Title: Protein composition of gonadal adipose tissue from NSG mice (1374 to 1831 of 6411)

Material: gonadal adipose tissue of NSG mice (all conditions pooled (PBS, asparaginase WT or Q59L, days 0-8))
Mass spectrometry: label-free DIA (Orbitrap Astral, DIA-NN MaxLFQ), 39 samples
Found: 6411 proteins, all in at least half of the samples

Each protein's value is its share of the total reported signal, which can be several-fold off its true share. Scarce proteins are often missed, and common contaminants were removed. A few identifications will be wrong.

Mapk14: 100 ppm
Naxd: 100 ppm
Washc5: 100 ppm
Csnk2a1: 100 ppm
Abat: 100 ppm
Lipa: 99 ppm
Uchl3: 99 ppm
Vps25: 99 ppm
Tpmt: 99 ppm
Tjp1: 99 ppm
Stat1: 99 ppm
Alg5: 99 ppm
Usp14: 99 ppm
Lgals3bp: 99 ppm
Myo1b: 99 ppm
Rac1: 99 ppm
Atp6v1h: 99 ppm
Kank3: 99 ppm
Mup3: 98 ppm
Stxbp3: 98 ppm
Syap1: 98 ppm
Rpl23: 98 ppm
Hspa12b: 98 ppm
Abce1: 98 ppm
Il1rap: 98 ppm
Tmed4: 98 ppm
Sf3b3: 98 ppm
Ube2m: 98 ppm
Snx1: 97 ppm
Nkapd1: 97 ppm
Afg3l2: 97 ppm
Cluh: 97 ppm
Qki: 97 ppm
Nit2: 97 ppm
Cops6: 96 ppm
Sarnp: 96 ppm
Eloc: 96 ppm
Acot9: 96 ppm
Cops5: 96 ppm
Parva: 96 ppm
Acad8: 96 ppm
Acbd5: 96 ppm
Mdp1: 96 ppm
M6pr: 96 ppm
Psmc6: 96 ppm
Efemp1: 96 ppm
Ada: 96 ppm
Cmpk2: 96 ppm
Dhx9: 96 ppm
Stt3b: 96 ppm
Snrnp200: 96 ppm
Rad23a: 96 ppm
Nenf: 95 ppm
Tsc22d3: 95 ppm
Plaa: 95 ppm
Oxsr1: 95 ppm
Tm9sf1: 95 ppm
Cdipt: 95 ppm
Tm9sf4: 95 ppm
Ap3s1: 95 ppm
Clint1: 95 ppm
Slc25a20: 94 ppm
Umps: 94 ppm
Tnxb: 94 ppm
Thbs1: 94 ppm
Uso1: 94 ppm
Pcnp: 94 ppm
Mapk3: 94 ppm
Hmgcs1: 94 ppm
Ddx3x: 94 ppm
Adsl: 94 ppm
Pcmt1: 94 ppm
Mycbp: 94 ppm
Emc8: 94 ppm
Gpt2: 94 ppm
Ubqln1: 94 ppm
Acox3: 94 ppm
Cops3: 93 ppm
Ndufb7: 93 ppm
Sntb2: 93 ppm
Afdn: 93 ppm
Cpsf6: 93 ppm
Ostf1: 93 ppm
Atg3: 93 ppm
Eftud2: 93 ppm
Gmps: 93 ppm
Ide: 92 ppm
Add1: 92 ppm
Mlycd: 92 ppm
Scpep1: 92 ppm
Tgfb1i1: 92 ppm
Tmlhe: 92 ppm
Itga2b: 92 ppm
Api5: 92 ppm
Gnpda2: 92 ppm
Vnn1: 92 ppm
Slc1a3: 92 ppm
Dync1li1: 92 ppm
Gsdme: 92 ppm
Impdh2: 92 ppm
Mlec: 91 ppm
Sec61a1: 91 ppm
Agt: 91 ppm
Serpine2: 91 ppm
Lrpap1: 91 ppm
Add3: 91 ppm
Capn1: 91 ppm
Eif4a3: 91 ppm
Sort1: 91 ppm
Ptgs1: 90 ppm
Rnps1: 90 ppm
Ube3a: 90 ppm
Atad3a: 90 ppm
Atp6v0d1: 90 ppm
Svs5: 90 ppm
Znf207: 90 ppm
Serpina3n: 90 ppm
Tpp2: 90 ppm
Cnn3: 90 ppm
Gpx7: 90 ppm
Crkl: 90 ppm
Psmd6: 90 ppm
Arpp19: 89 ppm
Hnmt: 89 ppm
Inhca: 89 ppm
Mtx1: 89 ppm
Pitrm1: 89 ppm
Atg7: 89 ppm
Fkbp4: 89 ppm
Atl3: 89 ppm
Paics: 89 ppm
Fkbp5: 89 ppm
Spcs1: 89 ppm
Nipsnap3b: 89 ppm
Lgals7: 88 ppm
Ilf2: 88 ppm
Sh3gl1: 88 ppm
Flot2: 88 ppm
Rpl32: 88 ppm
Acad12: 88 ppm
Adrb3: 88 ppm
Ruvbl2: 88 ppm
Rbms1: 88 ppm
Erap1: 88 ppm
Fau: 88 ppm
Dnaja1: 88 ppm
Tomm70: 88 ppm
Serpinb9: 88 ppm
Pigt: 88 ppm
Acsf2: 88 ppm
Snx9: 87 ppm
Icam1: 87 ppm
Map1s: 87 ppm
Kif5b: 87 ppm
Pfdn2: 87 ppm
Cdkn2c: 87 ppm
Ensa: 86 ppm
Cdadc1: 86 ppm
Dcxr: 86 ppm
Ctnnal1: 86 ppm
Cab39: 86 ppm
Eif3e: 86 ppm
Dnajb4: 86 ppm
Esyt2: 86 ppm
Cyp2d22: 86 ppm
Numa1: 86 ppm
Snrpa1: 86 ppm
Snap23: 85 ppm
Gga1: 85 ppm
Plbd1: 85 ppm
Vcam1: 85 ppm
Ipo5: 85 ppm
RTRAF: 85 ppm
Pitpnb: 85 ppm
Pdap1: 85 ppm
Btf3: 85 ppm
U2af2: 85 ppm
Opa1: 84 ppm
Atp5mk: 84 ppm
Cul4a: 84 ppm
Cog6: 84 ppm
Abhd15: 84 ppm
Lrpprc: 84 ppm
Ddx6: 84 ppm
Uap1: 84 ppm
Itga6: 84 ppm
Scfd1: 84 ppm
Rab3gap1: 84 ppm
Rbp4: 84 ppm
Sf3b2: 84 ppm
Epb42: 83 ppm
Kif13b: 83 ppm
Farsa: 83 ppm
Adh5: 83 ppm
Chm: 83 ppm
Trappc4: 83 ppm
Tppp3: 83 ppm
Serpina6: 83 ppm
Sult1e1: 83 ppm
Fmr1: 83 ppm
Tollip: 82 ppm
Ssb: 82 ppm
Cds2: 82 ppm
Thrap3: 82 ppm
Vcan: 82 ppm
Cacybp: 82 ppm
Vars1: 82 ppm
Ppp2r1b: 82 ppm
Timm44: 82 ppm
Cops2: 82 ppm
Rap1gds1: 82 ppm
Hspa13: 82 ppm
Ddx1: 82 ppm
Letm1: 82 ppm
Rars1: 82 ppm
Ank1: 81 ppm
Tomm40: 81 ppm
Puf60: 81 ppm
Acaa1b: 81 ppm
Rab9a: 81 ppm
Abcf1: 81 ppm
Coq9: 81 ppm
Gfus: 81 ppm
Mocs3: 81 ppm
Prmt1: 81 ppm
Cacna1s: 80 ppm
Ubap2l: 80 ppm
Hnrnpr: 80 ppm
Psmd4: 80 ppm
Pepd: 80 ppm
Pdcd6: 80 ppm
Sec13: 80 ppm
Ecm1: 80 ppm
Ace: 80 ppm
Ifi204: 80 ppm
Mecp2: 80 ppm
Appl1: 80 ppm
Oxr1: 80 ppm
Rps20: 79 ppm
Abhd11: 79 ppm
Hagh: 79 ppm
Smpd2: 79 ppm
Cd300lg: 79 ppm
Wasf2: 79 ppm
Snu13: 79 ppm
Ptp4a2: 79 ppm
Ppp1r12a: 79 ppm
Ppm1f: 79 ppm
Stoml2: 79 ppm
Gps1: 78 ppm
Plbd2: 78 ppm
Rbp1: 78 ppm
Eea1: 78 ppm
Sfxn3: 78 ppm
Chmp3: 78 ppm
Rmdn1: 78 ppm
Myof: 78 ppm
Dek: 78 ppm
Sae1: 78 ppm
Phyh: 78 ppm
Pck2: 78 ppm
Papss1: 77 ppm
Os9: 77 ppm
Ttn: 77 ppm
Uqcrq: 77 ppm
Lpgat1: 77 ppm
Emc7: 77 ppm
Denr: 77 ppm
Tppp: 77 ppm
Rheb: 77 ppm
Ddhd2: 77 ppm
Dctn3: 77 ppm
Plod3: 77 ppm
Sra1: 77 ppm
Thop1: 76 ppm
Psmd8: 76 ppm
BC034090: 76 ppm
Casp3: 76 ppm
Q8WUR0, Protein C19orf12 homolog: 76 ppm
Sts: 76 ppm
Arhgap29: 76 ppm
Scarb2: 76 ppm
Akr1e2: 75 ppm
Cadm3: 75 ppm
Sephs1: 75 ppm
Gusb: 75 ppm
Mcfd2: 75 ppm
Lancl1: 75 ppm
Mxra8: 75 ppm
Nif3l1: 75 ppm
Mtx2: 75 ppm
Enoph1: 75 ppm
Prmt5: 75 ppm
Rbbp7: 75 ppm
Dbnl: 75 ppm
Qars1: 75 ppm
Gmds: 75 ppm
Nmt1: 75 ppm
Stim1: 75 ppm
Trappc2l: 75 ppm
Cisd2: 75 ppm
Cd2ap: 75 ppm
Anp32e: 75 ppm
Pcbd1: 74 ppm
Ctnna1: 74 ppm
Pym1: 74 ppm
Gba1: 74 ppm
Ggt5: 74 ppm
Lrrc47: 74 ppm
Ninl: 74 ppm
Ergic1: 74 ppm
Lsm8: 74 ppm
Man2c1: 74 ppm
Atp2b1: 74 ppm
Pin1: 74 ppm
Abhd12: 74 ppm
Mindy1: 74 ppm
Lpin1: 74 ppm
Hmox2: 74 ppm
Alyref: 74 ppm
Nhlrc2: 74 ppm
Pfas: 73 ppm
Tbca: 73 ppm
Cdh5: 73 ppm
Aamdc: 73 ppm
Dusp3: 73 ppm
Cfi: 73 ppm
G3bp1: 73 ppm
Fech: 73 ppm
Fv4: 73 ppm
Rgcc: 73 ppm
Jpt2: 73 ppm
Acot7: 73 ppm
Hsbp1: 73 ppm
C8b: 73 ppm
Hspa2: 73 ppm
Gsdmd: 73 ppm
Mtnd4: 73 ppm
Tnpo1: 73 ppm
Lactb2: 72 ppm
Slc2a4: 72 ppm
Metap1: 72 ppm
Adprs: 72 ppm
Poldip2: 72 ppm
Hnrnpdl: 72 ppm
Arl2: 72 ppm
Hacl1: 72 ppm
Klc2: 72 ppm
Pgam5: 72 ppm
Bcl2l1: 72 ppm
Dcaf8: 72 ppm
Ero1a: 72 ppm
Efr3a: 72 ppm
Psip1: 72 ppm
Vamp8: 72 ppm
Skt: 72 ppm
Plpp3: 72 ppm
Nherf2: 72 ppm
Abhd1: 72 ppm
Smoc1: 71 ppm
Ncln: 71 ppm
Ppt1: 71 ppm
Ptgis: 71 ppm
Edf1: 71 ppm
Dync1li2: 71 ppm
Fcgrt: 71 ppm
Rras2: 71 ppm
Ppcs: 71 ppm
Ap3b1: 71 ppm
Lars2: 71 ppm
Tom1l2: 71 ppm
Jagn1: 71 ppm
Bclaf1: 71 ppm
Mtpn: 71 ppm
Tubb6: 71 ppm
Hsph1: 71 ppm
Pyroxd2: 71 ppm
Dap3: 71 ppm
Dlg1: 71 ppm
Shpk: 70 ppm
Plin3: 70 ppm
Pgm5: 70 ppm
Cul3: 70 ppm
Exoc2: 70 ppm
Nos3: 70 ppm
Hmgb2: 70 ppm
Sptb: 70 ppm
Arpc5l: 70 ppm
Gclm: 70 ppm
Fbxo4: 70 ppm
Rhoa: 70 ppm
Hras: 70 ppm
Commd2: 70 ppm
Hexb: 70 ppm
Lamtor3: 70 ppm
Rab3d: 69 ppm
Nrdc: 69 ppm
Vps36: 69 ppm
Pfkfb2: 69 ppm
Pef1: 69 ppm
Apod: 69 ppm
Eif4g2: 69 ppm
Bub3: 69 ppm
Dhrs11: 69 ppm
Poglut1: 69 ppm
Nit1: 69 ppm
Etf1: 69 ppm
Rangap1: 69 ppm
Ugdh: 69 ppm
Gns: 69 ppm
Sumo1: 69 ppm
Coa3: 69 ppm
Zdbf2: 69 ppm
Tpr: 69 ppm
Naaa: 69 ppm
Pabpn1: 69 ppm
Smurf1: 69 ppm
Gnl1: 68 ppm
Plxdc2: 68 ppm
Smndc1: 68 ppm
Loxl1: 68 ppm
Necap2: 68 ppm
Agl: 68 ppm
Coq8a: 68 ppm
Serpind1: 68 ppm
S100a4: 68 ppm
G3bp2: 68 ppm
Mov10: 68 ppm
Gart: 68 ppm
Pi4ka: 68 ppm
Nmral1: 67 ppm
Ecsit: 67 ppm
Eif5b: 67 ppm
Gar1: 67 ppm
Urod: 67 ppm
Cryzl2: 67 ppm
Sap30bp: 67 ppm
Glb1: 67 ppm
Nudt19: 67 ppm
Slc43a1: 67 ppm
Cc2d1b: 67 ppm
Ctnnd1: 66 ppm
Chmp2b: 66 ppm
Pofut1: 66 ppm
Amfr: 66 ppm
Stub1: 66 ppm
Iars1: 66 ppm
Cpn2: 66 ppm
Hexim1: 66 ppm
Clns1a: 66 ppm
Ldhd: 66 ppm
Emd: 66 ppm
Serpina3m: 66 ppm
Cyfip1: 66 ppm
Rcn1: 66 ppm
Ethe1: 66 ppm
Csnk2b: 65 ppm
Preb: 65 ppm